**Sensor histidine kinase/phosphatase LytS (lytS) in Staphylococcus aureus [Q53705]**

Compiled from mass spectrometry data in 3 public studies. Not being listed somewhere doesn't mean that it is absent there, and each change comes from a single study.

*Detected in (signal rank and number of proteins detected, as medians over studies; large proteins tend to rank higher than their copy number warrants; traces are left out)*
cultured cells — no. 940 of 1700 (2 studies, 590 to 1300)

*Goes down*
crizotinib (0.5x MIC, 2 h) vs untreated [S. aureus Newman cultured in TSB]: 1.6x (n=3)
16 h vs 3 h of growth [cells of Staphylococcus aureus USA300 LAC grown in TSB]: 1.6x (n=4)